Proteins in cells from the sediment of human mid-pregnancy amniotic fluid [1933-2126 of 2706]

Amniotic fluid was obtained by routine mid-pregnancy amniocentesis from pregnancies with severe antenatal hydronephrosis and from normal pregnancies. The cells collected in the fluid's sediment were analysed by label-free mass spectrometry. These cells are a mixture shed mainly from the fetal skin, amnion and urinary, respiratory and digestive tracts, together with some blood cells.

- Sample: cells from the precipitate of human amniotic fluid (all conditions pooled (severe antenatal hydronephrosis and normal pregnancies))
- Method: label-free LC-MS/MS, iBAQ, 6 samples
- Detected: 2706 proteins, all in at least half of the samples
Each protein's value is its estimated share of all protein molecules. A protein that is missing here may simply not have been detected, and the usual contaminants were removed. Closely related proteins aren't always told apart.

Rank	Gene	Name	Share (ppm)
1933	ECHDC1	Ethylmalonyl-CoA decarboxylase	17
1934	AP2A1	AP-2 complex subunit alpha-1	17
1935	NDUFAF4	NADH dehydrogenase [ubiquinone] 1 alpha subcomplex assembly factor 4	17
1936	EIF2AK2	Interferon-induced, double-stranded RNA-activated protein kinase	17
1937	SMC3	Structural maintenance of chromosomes protein 3	17
1938	SNX9	Sorting nexin-9	17
1939	TSPAN13	Tetraspanin-13	17
1940	SEC31A	Protein transport protein Sec31A	17
1941	PPP1R7	Protein phosphatase 1 regulatory subunit 7	17
1942	PFDN5	Prefoldin subunit 5	17
1943	SARS2	Serine--tRNA ligase, mitochondrial	17
1944	NUP133	Nuclear pore complex protein Nup133	17
1945	DNAJC9	DnaJ homolog subfamily C member 9	17
1946	H1-4/H1-3	Histone H1.4	17
1947	RRP15	RRP15-like protein	17
1948	ACADSB	Short/branched chain specific acyl-CoA dehydrogenase, mitochondrial	17
1949	NUP107	Nuclear pore complex protein Nup107	17
1950	TOR1A	Torsin-1A	17
1951	CTBP2	C-terminal-binding protein 2	17
1952	SLC17A5	Sialin	17
1953	SLC2A3/SLC2A14	Solute carrier family 2, facilitated glucose transporter member 3	17
1954	ANXA13	Annexin A13	17
1955	MCM3	DNA replication licensing factor MCM3	17
1956	GOT1	Aspartate aminotransferase, cytoplasmic	17
1957	ACADS	Short-chain specific acyl-CoA dehydrogenase, mitochondrial	17
1958	CASK	Peripheral plasma membrane protein CASK	17
1959	SMARCC1	SWI/SNF complex subunit SMARCC1	17
1960	LDLR	Low-density lipoprotein receptor	17
1961	IMP3	U3 small nucleolar ribonucleoprotein protein IMP3	17
1962	GPAA1	GPI-anchor transamidase component GPAA1	17
1963	HGS	Hepatocyte growth factor-regulated tyrosine kinase substrate	17
1964	PCBD1	Pterin-4-alpha-carbinolamine dehydratase	17
1965	RP2	Protein XRP2	17
1966	COL7A1	Collagen alpha-1(VII) chain	17
1967	PKP3	Plakophilin-3	17
1968	EHD4	EH domain-containing protein 4	17
1969	NAT10	RNA cytidine acetyltransferase	17
1970	BCL2L13	Bcl-2-like protein 13	17
1971	SORT1	Sortilin	17
1972	TRIM23	E3 ubiquitin-protein ligase TRIM23	17
1973	TTYH3	Protein tweety homolog 3	17
1974	SON	Protein SON	17
1975	PLBD2	Putative phospholipase B-like 2	16
1976	TMEM192	Transmembrane protein 192	16
1977	DDX27	Probable ATP-dependent RNA helicase DDX27	16
1978	FIP1L1	Pre-mRNA 3'-end-processing factor FIP1	16
1979	RRP1	Ribosomal RNA processing protein 1 homolog A	16
1980	MECR	Enoyl-[acyl-carrier-protein] reductase, mitochondrial	16
1981	PAK2	Serine/threonine-protein kinase PAK 2	16
1982	UPP1	Uridine phosphorylase 1	16
1983	PPP1R12A	Protein phosphatase 1 regulatory subunit 12A	16
1984	EIF4G2	Eukaryotic translation initiation factor 4 gamma 2	16
1985	PODXL	Podocalyxin	16
1986	CAST	Calpastatin	16
1987	TRIAP1	TP53-regulated inhibitor of apoptosis 1	16
1988	ILK	Scaffold protein ILK	16
1989	ISG15	Ubiquitin-like protein ISG15	16
1990	AKAP8	A-kinase anchor protein 8	16
1991	NMT1	Glycylpeptide N-tetradecanoyltransferase 1	16
1992	CHD4	Chromodomain-helicase-DNA-binding protein 4	16
1993	ODR4	Protein odr-4 homolog	16
1994	PDP1	[Pyruvate dehydrogenase [acetyl-transferring]]-phosphatase 1, mitochondrial	16
1995	GNAI1	Guanine nucleotide-binding protein G(i) subunit alpha-1	16
1996	SGTA	Small glutamine-rich tetratricopeptide repeat-containing protein alpha	16
1997	RTCA	RNA 3'-terminal phosphate cyclase	16
1998	EXOSC5	Exosome complex component RRP46	16
1999	SMARCE1	SWI/SNF-related matrix-associated actin-dependent regulator of chromatin subfamily E member 1	16
2000	AGPAT1	1-acyl-sn-glycerol-3-phosphate acyltransferase alpha	16
2001	NUP88	Nuclear pore complex protein Nup88	16
2002	AUP1	Lipid droplet-regulating VLDL assembly factor AUP1	15
2003	DCAKD	Dephospho-CoA kinase domain-containing protein	15
2004	TIMP1	Metalloproteinase inhibitor 1	15
2005	SVIL	Supervillin	15
2006	SLTM	SAFB-like transcription modulator	15
2007	NAPG	Gamma-soluble NSF attachment protein	15
2008	BDH2	Dehydrogenase/reductase SDR family member 6	15
2009	ATP6V1E1	V-type proton ATPase subunit E 1	15
2010	CCDC124	Coiled-coil domain-containing protein 124	15
2011	CHERP	Calcium homeostasis endoplasmic reticulum protein	15
2012	PABPC4	Polyadenylate-binding protein 4	15
2013	GSTZ1	Maleylacetoacetate isomerase	15
2014	PSMD10	26S proteasome non-ATPase regulatory subunit 10	15
2015	GART	Trifunctional purine biosynthetic protein adenosine-3	15
2016	CPD	Carboxypeptidase D	15
2017	CPPED1	Serine/threonine-protein phosphatase CPPED1	15
2018	NOL11	Nucleolar protein 11	15
2019	WDR3	WD repeat-containing protein 3	15
2020	RBM17	Splicing factor 45	15
2021	MOV10	Helicase MOV-10	15
2022	PNO1	RNA-binding protein PNO1	15
2023	HDHD5	Haloacid dehalogenase-like hydrolase domain-containing 5	15
2024	DPP3	Dipeptidyl peptidase 3	15
2025	PGM3	Phosphoacetylglucosamine mutase	15
2026	NOL9	Polynucleotide 5'-hydroxyl-kinase NOL9	15
2027	GSTM3	Glutathione S-transferase Mu 3	15
2028	CSDE1	Cold shock domain-containing protein E1	15
2029	PREB	Guanine nucleotide-exchange factor SEC12	15
2030	MRPS15	Small ribosomal subunit protein uS15m	15
2031	MBNL1/MBNL2/MBNL3	Muscleblind-like protein 1	15
2032	BST1	ADP-ribosyl cyclase/cyclic ADP-ribose hydrolase 2	14
2033	SNW1	SNW domain-containing protein 1	14
2034	CDS2	Phosphatidate cytidylyltransferase 2	14
2035	DGLUCY	D-glutamate cyclase, mitochondrial	14
2036	MRRF	Ribosome-recycling factor, mitochondrial	14
2037	UFSP2	Ufm1-specific protease 2	14
2038	SELENOF	Selenoprotein F	14
2039	PAX8	Paired box protein Pax-8	14
2040	CD74	HLA class II histocompatibility antigen gamma chain	14
2041	WDR75	WD repeat-containing protein 75	14
2042	YOD1	Ubiquitin thioesterase OTU1	14
2043	HEBP1	Heme-binding protein 1	14
2044	PGM2	Phosphopentomutase	14
2045	PSIP1	PC4 and SFRS1-interacting protein	14
2046	U2SURP	U2 snRNP-associated SURP motif-containing protein	14
2047	SDF2	Stromal cell-derived factor 2	14
2048	PDIA5	Protein disulfide-isomerase A5	14
2049	P3H4	Endoplasmic reticulum protein SC65	14
2050	TAF15	TATA-binding protein-associated factor 2N	14
2051	ATP6V1F	V-type proton ATPase subunit F	14
2052	GMPS	GMP synthase [glutamine-hydrolyzing]	14
2053	STAU1	Double-stranded RNA-binding protein Staufen homolog 1	14
2054	SRPK1	SRSF protein kinase 1	14
2055	EPHA2	Ephrin type-A receptor 2	14
2056	NUP58	Nucleoporin p58/p45	14
2057	MCAT	Malonyl-CoA-acyl carrier protein transacylase, mitochondrial	14
2058	ALG1	Chitobiosyldiphosphodolichol beta-mannosyltransferase	14
2059	STX3	Syntaxin-3	14
2060	GLOD4	Glyoxalase domain-containing protein 4	14
2061	PDF	Peptide deformylase, mitochondrial	14
2062	PROCR	Endothelial protein C receptor	13
2063	CTBP1	C-terminal-binding protein 1	13
2064	ATP6AP2	Renin receptor	13
2065	NHERF2	Na(+)/H(+) exchange regulatory cofactor NHE-RF2	13
2066	MAVS	Mitochondrial antiviral-signaling protein	13
2067	STK39	STE20/SPS1-related proline-alanine-rich protein kinase	13
2068	ATP6V1D	V-type proton ATPase subunit D	13
2069	COL12A1	Collagen alpha-1(XII) chain	13
2070	SDF2L1	Stromal cell-derived factor 2-like protein 1	13
2071	QPRT	Nicotinate-nucleotide pyrophosphorylase [carboxylating]	13
2072	ENOPH1	Enolase-phosphatase E1	13
2073	WBP11	WW domain-binding protein 11	13
2074	YME1L1	ATP-dependent zinc metalloprotease YME1L1	13
2075	MSMO1	Methylsterol monooxygenase 1	13
2076	PURA	Transcriptional activator protein Pur-alpha	13
2077	CDH13	Cadherin-13	13
2078	RDH13	Retinol dehydrogenase 13	13
2079	NLN	Neurolysin, mitochondrial	13
2080	DCTN1	Dynactin subunit 1	13
2081	MPHOSPH10	U3 small nucleolar ribonucleoprotein protein MPP10	13
2082	DBT	Lipoamide acyltransferase component of branched-chain alpha-keto acid dehydrogenase complex, mitochondrial	13
2083	GPAT3	Glycerol-3-phosphate acyltransferase 3	13
2084	FARP1	FERM, ARHGEF and pleckstrin domain-containing protein 1	13
2085	FAM3D	Protein FAM3D	13
2086	CEBPZ	CCAAT/enhancer-binding protein zeta	13
2087	FDFT1	Squalene synthase	13
2088	ADK	Adenosine kinase	13
2089	RANBP2	E3 SUMO-protein ligase RanBP2	13
2090	PCK2	Phosphoenolpyruvate carboxykinase [GTP], mitochondrial	13
2091	AGTRAP	Type-1 angiotensin II receptor-associated protein	13
2092	CHID1	Chitinase domain-containing protein 1	13
2093	UBTF	Nucleolar transcription factor 1	13
2094	PPP6C	Serine/threonine-protein phosphatase 6 catalytic subunit	13
2095	NOLC1	Nucleolar and coiled-body phosphoprotein 1	13
2096	DNAJC1	DnaJ homolog subfamily C member 1	12
2097	LAMB3	Laminin subunit beta-3	12
2098	SEL1L	Protein sel-1 homolog 1	12
2099	TRIP6	Thyroid receptor-interacting protein 6	12
2100	RNASET2	Ribonuclease T2	12
2101	FERMT2	Fermitin family homolog 2	12
2102	VTI1B	Vesicle transport through interaction with t-SNAREs homolog 1B	12
2103	MTREX	Exosome RNA helicase MTR4	12
2104	INF2	Inverted formin-2	12
2105	LSM6	U6 snRNA-associated Sm-like protein LSm6	12
2106	RBP1	Retinol-binding protein 1	12
2107	HEXA	Beta-hexosaminidase subunit alpha	12
2108	STXBP2	Syntaxin-binding protein 2	12
2109	ABCF1	ATP-binding cassette sub-family F member 1	12
2110	RRP12	RRP12-like protein	12
2111	BDH1	D-beta-hydroxybutyrate dehydrogenase, mitochondrial	12
2112	GALK1	Galactokinase	12
2113	LXN	Latexin	12
2114	RAB11FIP5	Rab11 family-interacting protein 5	12
2115	CRAT	Carnitine O-acetyltransferase	12
2116	CPSF2	Cleavage and polyadenylation specificity factor subunit 2	12
2117	STX4	Syntaxin-4	12
2118	UQCC1	Ubiquinol-cytochrome c reductase complex assembly factor 1	12
2119	CLPB	Mitochondrial disaggregase	12
2120	ATP6V1H	V-type proton ATPase subunit H	12
2121	DSG3	Desmoglein-3	12
2122	PRMT5	Protein arginine N-methyltransferase 5	12
2123	FBLN1	Fibulin-1	12
2124	GOLGB1	Golgin subfamily B member 1	12
2125	MRPL21	Large ribosomal subunit protein bL21m	12
2126	VRK1	Serine/threonine-protein kinase VRK1	12